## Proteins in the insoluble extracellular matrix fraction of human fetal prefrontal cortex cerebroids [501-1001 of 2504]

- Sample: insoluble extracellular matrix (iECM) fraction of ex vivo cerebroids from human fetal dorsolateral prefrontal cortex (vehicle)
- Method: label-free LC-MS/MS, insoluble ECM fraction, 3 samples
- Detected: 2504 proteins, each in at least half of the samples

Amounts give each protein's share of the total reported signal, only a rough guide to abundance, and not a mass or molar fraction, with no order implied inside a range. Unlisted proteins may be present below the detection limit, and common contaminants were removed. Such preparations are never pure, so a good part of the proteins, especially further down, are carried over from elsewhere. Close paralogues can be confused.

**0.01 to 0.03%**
gene,known_location
ACAT2,cytoplasm and cytosol
ADD2,cytoplasm and cytoskeleton
AGPAT4,endoplasmic reticulum
AHCYL2,cytoplasm and microsome
AKR1A1,cytoplasm and cytosol
AKR1C1,cytoplasm and cytosol
ALDH3A2,microsome membrane and endoplasmic reticulum
ANXA2,secreted and extracellular space
ANXA5,
AP3M1,Golgi and cytoplasmic vesicle membrane
ARHGAP1,cytoplasm
ARPC4,cytoplasm and cytoskeleton
ATP5F1C,mitochondrion
ATP5MG,mitochondrion
ATP6V0D1,
ATP6V1A,cytoplasm and cytosol
BCAP31,endoplasmic reticulum
BZW2,cytoplasm
CACNA2D1,membrane and cell membrane
CAMK2B,cytoplasm and cytoskeleton
CAMK2G,sarcoplasmic reticulum membrane
CARM1,nucleus and cytoplasm
CBSL,
CD200,cell membrane
CD81,
CDK5,cytoplasm and nucleus
CENPV,chromosome and centromere
CISD2,endoplasmic reticulum and mitochondrion
CLNS1A,cytoplasm and cytosol
CLU,secreted and cytoplasm
CNTFR,cell membrane
COPZ1,
CORO7,Golgi and cytoplasmic vesicle
COX5A,mitochondrion
CRYM,cytoplasm
CTNNA1,cytoplasm and cytoskeleton
DAD1,endoplasmic reticulum
DCTN2,cytoplasm and cytoskeleton
DDX1,nucleus and cytoplasm
DHX30,cytoplasm and mitochondrion
DIAPH1,
DNAJC5,cytoplasm and cytosol
DNM1,cell membrane and membrane
DPYSL4,cytoplasm
DSTN,
DYNC1LI2,cytoplasm and cytoskeleton
EDC4,cytoplasm and p-body
EFNB1,cell membrane and membrane raft
EIF3C,cytoplasm
EIF3E,cytoplasm and nucleus
EIF3I,cytoplasm
EIF3L,
EIF4A2,
EIF4A3,nucleus and cytoplasm
EMD,nucleus
EPHA5,
EPHX1,microsome membrane and endoplasmic reticulum
EPM2AIP1,endoplasmic reticulum
ERLIN2,endoplasmic reticulum
ESD,cytoplasm and cytoplasmic vesicle
EXOC1,midbody and midbody ring
EXOC3,cytoplasm and perinuclear region
EXOC5,
EXOC6B,
FABP7,cytoplasm
FADS2,endoplasmic reticulum
FDPS,cytoplasm
FKBP4,cytoplasm and cytosol
FLOT1,cell membrane and endosome
FYN,cytoplasm and nucleus
G3BP1,cytoplasm and cytosol
GALNT2,Golgi and secreted
GDAP1,mitochondrion and cytoplasm
GDPD1,cytoplasm and membrane
GFAP,
GFPT1,
GNA13,cell membrane and melanosome
GNAZ,membrane
GNB2,cytoplasm and perinuclear region
GPS1,cytoplasm and nucleus
GSK3A,
GSK3B,cytoplasm and nucleus
GSPT1,
GSTM2,cytoplasm
GSTM3,cytoplasm
GSTP1,cytoplasm and mitochondrion
GTPBP1,cytoplasm
H1-4,nucleus and chromosome
HADHA,mitochondrion
HBB,
HCFC1,cytoplasm and nucleus
hCG_2043426,
HNRNPA0,nucleus
HNRNPC,
HNRNPD,nucleus and cytoplasm
HNRNPH3,nucleus
HNRNPUL1,nucleus
HSD17B10,mitochondrion
HSP90B1,endoplasmic reticulum and sarcoplasmic reticulum lumen
HSPA12A,
HSPA5,endoplasmic reticulum and melanosome
HSPH1,cytoplasm
INF2,cytoplasm and perinuclear region
IQGAP2,
IRGQ,lysosome and cytoplasmic vesicle
ITGB1,cell membrane and cell projection
KBTBD11,
KHSRP,nucleus and cytoplasm
KIDINS220,membrane and late endosome
KIF21B,cytoplasm and cytoskeleton
KIF2A,cytoplasm and cytoskeleton
KPNA4,cytoplasm and nucleus
LANCL1,cytoplasm and cell membrane
LNPK,endoplasmic reticulum
LONP1,
LPCAT1,endoplasmic reticulum and Golgi
LSM3,nucleus
MAGED2,
MAGOHB,nucleus
MAP1S,nucleus and cytoplasm
MAPK8IP3,
MARCKS,cell membrane and cytoplasm
ME2,mitochondrion
MMS19,nucleus and cytoplasm
MPDU1,membrane
MSH6,nucleus and chromosome
MSMO1,endoplasmic reticulum
MSN,cell membrane and cytoplasm
MTA2,nucleus
MTCH1,mitochondrion
MTDH,endoplasmic reticulum and nucleus
MYBBP1A,cytoplasm and nucleus
MYEF2,
MYG1,nucleus and nucleoplasm
NAGK,
NAPA,cell membrane
NAT10,nucleus and nucleolus
NBAS,cytoplasm and endoplasmic reticulum
NCL,nucleus and nucleolus
NCSTN,membrane and cytoplasmic vesicle membrane
NDUFA10,
NDUFS3,mitochondrion
NDUFV1,mitochondrion
NELFB,nucleus
NIPSNAP1,mitochondrion
NPTN,cell membrane and postsynaptic density
NRM,nucleus
NT5DC2,cytoplasm
NUP85,nucleus and nuclear pore complex
OGDH,mitochondrion and nucleus
OPA1,
PA2G4,cytoplasm and nucleus
PARP1,chromosome and nucleus
PARPBP,
PCYOX1,lysosome
PDCD6,endoplasmic reticulum and cytoplasmic vesicle
PDCD6IP,cytoplasm and cytosol
PDHB,mitochondrion
PDS5B,nucleus
PELP1,
PFN1,cytoplasm and cytoskeleton
PGAP1,endoplasmic reticulum
PGK1,cytoplasm and cytosol
PGLS,cytoplasm
PGM2L1,cytoplasm and cytosol
PLXNA1,cell membrane
PLXNB2,cell membrane
POGZ,nucleus and chromosome
PPP3CB,cytoplasm
PRAF2,endosome membrane
PRDX2,cytoplasm
PRDX3,mitochondrion and cytoplasm
PRDX6,cytoplasm and lysosome
PRKAR2B,cytoplasm and cell membrane
PRMT5,cytoplasm and nucleus
PRPF19,nucleus and nucleoplasm
PRPSAP2,
PRUNE1,cytoplasm and nucleus
PSAT1,
PSMC2,cytoplasm
PSMD12,
PTBP1,
PTBP2,nucleus
PTPRD,membrane
RAB1B,cytoplasm and membrane
RAB35,cell membrane and membrane
RAB3GAP1,cytoplasm and endoplasmic reticulum
RAB6B,Golgi and endoplasmic reticulum
RAB8B,cell membrane and cytoplasmic vesicle
RACK1,cell membrane and cytoplasm
RALA,cell membrane and cleavage furrow
RASA1,cytoplasm
RHOB,late endosome membrane and cell membrane
RMDN3,mitochondrion and cytoplasm
RNH1,cytoplasm and nucleus
RPL10,cytoplasm
RPL13,cytoplasm
RPL13A,
RPL15,cytoplasm
RPL18A,cytoplasm
RPL27A,cytoplasm
RPL7A,cytoplasm
RPL8,cytoplasm
RPS11,cytoplasm and nucleus
RPS13,cytoplasm and nucleus
RPS26,cytoplasm and cytosol
RPS5,cytoplasm and nucleus
RPS7,cytoplasm and cytoskeleton
RPS8,cytoplasm and membrane
RRM1,cytoplasm
RUVBL1,nucleus and nucleoplasm
RUVBL2,nucleus and nucleoplasm
SACM1L,endoplasmic reticulum and Golgi
SAMM50,mitochondrion and cytoplasm
SART3,nucleus and nucleoplasm
SCFD1,cytoplasm and endoplasmic reticulum
SEC11A,endoplasmic reticulum
SEC22B,endoplasmic reticulum and Golgi
SEC23A,cytoplasmic vesicle and copii-coated vesicle membrane
SEC31A,
SEC61A1,
SEPTIN7,cytoplasm and chromosome
SHTN1,perikaryon and cell projection
SIN3A,nucleus and nucleolus
SLC7A5,apical cell membrane and cell membrane
SMARCA4,
SPCS2,
SPCS3,endoplasmic reticulum
SRP72,cytoplasm and endoplasmic reticulum
SRSF4,nucleus
SSR4,endoplasmic reticulum
STRIP1,cytoplasm
STX7,early endosome membrane
SUCLA2,mitochondrion
SURF4,endoplasmic reticulum and Golgi
SYMPK,cytoplasm and cytoskeleton
TARS1,cytoplasm
TCERG1,nucleus
TF,secreted
THY1,
TIMM50,mitochondrion and nucleus
TKT,
TM9SF3,membrane
TMED2,cytoplasmic vesicle membrane and cytoplasmic vesicle
TMED7,endoplasmic reticulum and Golgi
TMEM97,rough endoplasmic reticulum membrane and nucleus
TMX4,nucleus and endoplasmic reticulum
TNPO3,nucleus and cytoplasm
TP53BP1,nucleus and chromosome
TP53I11,
TRIM46,cell projection and axon
TRRAP,nucleus
TSN,cytoplasm and nucleus
TTLL12,cytoplasm and midbody
TUBB2A,cytoplasm and cytoskeleton
UBE2D3,cell membrane and endosome membrane
UBE2N,nucleus and cytoplasm
UQCR10,mitochondrion
UQCRQ,mitochondrion
USP24,
USP7,nucleus and cytoplasm
VANGL2,cell membrane
VCP,cytoplasm and cytosol
VPS33B,late endosome membrane and lysosome
VPS51,Golgi and recycling endosome
VPS53,Golgi and endosome membrane
WDR1,cytoplasm and cytoskeleton
WDR18,nucleus and nucleolus
WDR7,
XPO5,nucleus and cytoplasm
XPR1,cell membrane
YARS1,cytoplasm and nucleus
YKT6,cytoplasm and cytosol
YWHAG,cytoplasm and cytosol
YWHAH,

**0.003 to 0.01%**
gene,known_location
AASDHPPT,cytoplasm and cytosol
ABCD3,peroxisome
ACTR10,cytoplasm and cytoskeleton
ADAR,cytoplasm and nucleus
AGAP3,cytoplasm
AGPAT1,endoplasmic reticulum
AK1,
ALDH9A1,cytoplasm and cytosol
ALDOA,cytoplasm and myofibril
AMPD2,
ANKFY1,cytoplasm and endosome membrane
AP1S1,
APEX1,nucleus and nucleolus
ARF5,Golgi and cytoplasm
ARF6,cytoplasm and cytosol
ARL3,Golgi and cytoplasm
ARMC8,nucleus and cytoplasm
ARPC1A,cytoplasm and cytoskeleton
ASNS,
ATAD3A,
ATP1B2,cell membrane
ATP5MK,mitochondrion
BAG6,
BAZ1B,nucleus
CADM4,membrane
CAP1,cell membrane
CARHSP1,cytoplasm and p-body
CBX1,nucleus
CDC42BPB,cytoplasm and cell membrane
CDIPT,
CDS2,endoplasmic reticulum
CNP,membrane and melanosome
CPNE1,
CPSF3,nucleus
CTBP2,
CTNNBL1,
CTNND2,nucleus and cell junction
CUL3,nucleus and Golgi
CUL4B,cytoplasm and nucleus
CYP51A1,endoplasmic reticulum and microsome membrane
CYRIB,membrane and mitochondrion
DAAM1,cytoplasm and cytoskeleton
DBNL,cytoplasm and cytoskeleton
DLAT,mitochondrion
DLD,mitochondrion and nucleus
DNAJA1,membrane and cytoplasm
DNAJC6,cytoplasmic vesicle and clathrin-coated vesicle
DYNLL2,cytoplasm and cytoskeleton
EIF4G3,
EIF5A,cytoplasm and nucleus
ENO2,cytoplasm and cell membrane
EPHA7,cell membrane
EPS15L1,cell membrane and nucleus
FABP5,cytoplasm and nucleus
FAF2,cytoplasm and lipid droplet
FAM162A,mitochondrion
FARP1,cell membrane and synapse
FUBP1,nucleus
G6PD,cytoplasm and cytosol
GAP43,cell membrane and cell projection
GAPVD1,membrane and endosome
GDAP1L1,
GNL1,
GPC4,cell membrane and secreted
GPI,
GPM6B,
GRK2,cytoplasm and cell membrane
GSDME,cell membrane and cytoplasm
GTF2I,cytoplasm and nucleus
GTF3C4,nucleus
GUCY1B1,
HBD,
HM13,endoplasmic reticulum and membrane
HMGB1,nucleus and chromosome
HSD17B4,peroxisome
HSPA4L,cytoplasm and nucleus
IARS2,mitochondrion
IGF2BP1,nucleus and cytoplasm
IGF2BP2,
IGF2R,Golgi and endosome membrane
IMPDH2,cytoplasm and nucleus
INPP4A,early endosome membrane and recycling endosome membrane
K7EMT4,
KALRN,cytoplasm and cytoskeleton
KDM1A,nucleus and chromosome
KIF1A,cytoplasm and cytoskeleton
KPNA1,cytoplasm and nucleus
KPNA3,cytoplasm and nucleus
KRAS,cell membrane and endomembrane system
KRT18,nucleus and cytoplasm
LAMP1,lysosome and endosome membrane
LAMP2,lysosome and endosome membrane
LAS1L,nucleus and nucleolus
LBR,nucleus and endoplasmic reticulum
LMAN1,endoplasmic reticulum and Golgi
LMAN2L,endoplasmic reticulum and Golgi
LSAMP,
LYZ,secreted
MAP2K2,cytoplasm and membrane
MARCKSL1,cytoplasm and cytoskeleton
MICAL1,cytoplasm and cytoskeleton
MOB1B,cytoplasm and nucleus
MOGS,endoplasmic reticulum
MSH2,nucleus and chromosome
MTA1,nucleus and cytoplasm
MTMR1,
NAP1L1,nucleus and melanosome
NASP,cytoplasm and nucleus
NCBP1,nucleus and cytoplasm
NCLN,endoplasmic reticulum
NDRG1,cytoplasm and cytosol
NDUFA13,mitochondrion and nucleus
NDUFB11,mitochondrion
NDUFC2,mitochondrion
NFIX,nucleus
NME1-NME2,
NPEPPS,cytoplasm and cytosol
NXF1,nucleus and nucleoplasm
OLA1,
OPCML,cell membrane
PAFAH1B2,cytoplasm
PCMT1,
PDHA1,mitochondrion
PDIA3,endoplasmic reticulum and melanosome
PDIA6,endoplasmic reticulum and cell membrane
PFKP,cytoplasm
PFN2,cytoplasm and cytoskeleton
PGAM1,
PKN1,cytoplasm and nucleus
POLR2B,nucleus
POTEE,
PPA1,cytoplasm
PPM1E,nucleus and cytoplasm
PRDX5,mitochondrion and cytoplasm
PRKAG1,
PRKCA,cytoplasm and cell membrane
PRPS1,
PRRC1,Golgi and cytoplasm
PSIP1,nucleus
PSMB1,cytoplasm and nucleus
PSMC1,cytoplasm and nucleus
PSMC5,cytoplasm and nucleus
PSMC6,
PTGFRN,endoplasmic reticulum and Golgi
PTPN11,cytoplasm and nucleus
PTPN23,nucleus and cytoplasm
PUF60,
QARS1,cytoplasm and cytosol
RAB12,recycling endosome membrane and lysosome
RAB21,endoplasmic reticulum and Golgi
RAB4B,cell membrane and early endosome membrane
RAB5A,cell membrane and early endosome membrane
RAB5B,cell membrane and early endosome membrane
RAB8A,cell membrane and Golgi
RALGAPB,
RBM39,nucleus
RBMX,nucleus
RDX,cell membrane and cytoplasm
REEP1,
RELCH,recycling endosome and Golgi
RO60,cytoplasm
RPL14,cytoplasm
RPL21,cytoplasm and cytosol
RPL23,cytoplasm
RPL24,cytoplasm
RPL32,
RPS18,cytoplasm
RPS27,cytoplasm and nucleus
RPS27L,
RPSA,
RRAGC,cytoplasm and nucleus
RTCB,nucleus and cytoplasm
SCAMP1,Golgi and recycling endosome membrane
SCD5,endoplasmic reticulum
SCRIB,
SCYL2,
SDHA,mitochondrion
SEC13,cytoplasmic vesicle and copii-coated vesicle membrane
SEC61B,endoplasmic reticulum
SEL1L,endoplasmic reticulum
SET,cytoplasm and cytosol
SF3A1,nucleus
SF3A3,nucleus
SF3B2,nucleus
SHMT2,mitochondrion and cytoplasm
SLC1A2,cell membrane
SMS,
SNAP25,cytoplasm and perinuclear region
SRI,cytoplasm and sarcoplasmic reticulum membrane
SRP14,cytoplasm
SRPRB,endoplasmic reticulum
SRSF3,nucleus and cytoplasm
STRAP,cytoplasm and nucleus
SUPT16H,nucleus and chromosome
SYN3,cytoplasmic vesicle and secretory vesicle
SYNCRIP,cytoplasm and microsome
TARDBP,nucleus and cytoplasm
TBC1D17,cytoplasmic vesicle and autophagosome
TBC1D9B,membrane
TBR1,nucleus
TECR,endoplasmic reticulum
TIMM44,mitochondrion
TIPRL,cytoplasm
TMCO1,endoplasmic reticulum and Golgi
TMEFF1,cell membrane
TMEM11,mitochondrion
TMEM167A,Golgi
TOMM40,mitochondrion
TUBA4A,
TUBGCP3,cytoplasm and cytoskeleton
TUSC3,endoplasmic reticulum
UBE2V2,
UGGT1,endoplasmic reticulum
UMPS,
UROD,cytoplasm and cytosol
VAPB,endoplasmic reticulum
VKORC1L1,endoplasmic reticulum
VPS18,late endosome membrane and lysosome
VPS26B,cytoplasm and membrane
VPS50,recycling endosome and membrane
VSNL1,
VTA1,cytoplasm and endosome membrane
WNK2,cytoplasm and cell membrane
ZMPSTE24,endoplasmic reticulum and nucleus
ZNF512,nucleus
ZW10,cytoplasm and endoplasmic reticulum